## Plasma triacylglycerols and diacylglycerols in human NASH compared with normal liver histology

Plasma was collected during surgery from adults with biopsy-proven nonalcoholic steatohepatitis (NASH) and from adults with normal liver histology. NASH is the inflammatory stage of fatty liver disease, in which fat accumulation in hepatocytes is accompanied by cell injury. Neutral lipids were quantified by mass spectrometry.

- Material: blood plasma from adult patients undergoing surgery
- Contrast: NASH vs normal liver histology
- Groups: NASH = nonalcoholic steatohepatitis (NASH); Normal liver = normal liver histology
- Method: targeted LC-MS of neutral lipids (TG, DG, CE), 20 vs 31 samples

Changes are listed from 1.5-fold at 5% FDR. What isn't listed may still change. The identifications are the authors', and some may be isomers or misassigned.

Of 34 compounds tested, 7 were higher and none lower in “NASH” than in “Normal liver”.

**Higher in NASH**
- DG 36:3: 2.4x, 14/16 agree, q=0.01
- DG 34:2: 2.1x, 19/20 agree, q=0.01
- DG 36:2: 1.9x, 17/20 agree, q=0.01
- TG 52:2: 1.9x, 13/16 agree, q=0.01
- TG 50:2: 1.8x, 17/20 agree, q=0.01
- TG 54:2: 1.6x, 15/16 agree, q=0.02
- TG 54:3: 1.5x, 15/20 agree, q=0.04

All the increases are in glycerolipids: diacylglycerols DG 34:2, 36:2 and 36:3, and triacylglycerols of 50 to 54 carbons with two or three double bonds. These fit the greater output of triglyceride-rich lipoproteins from a fatty liver, but obesity and fasting state also affect these lipids.